## Histo-blood group ABO system transferase 1 (Abo) in Rattus norvegicus

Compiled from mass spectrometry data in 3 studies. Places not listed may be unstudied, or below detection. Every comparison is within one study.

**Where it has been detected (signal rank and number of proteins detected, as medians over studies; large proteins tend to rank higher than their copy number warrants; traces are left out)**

prostate  #450 of 3900 (1 study)
submandibular gland  #1100 of 4700 (1 study)
urine  #1200 of 1900 (1 study)

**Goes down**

BPH model (castration plus testosterone propionate) vs sham operation [ventral prostate of adult male Sprague-Dawley rats]: 5.6-fold (n=3)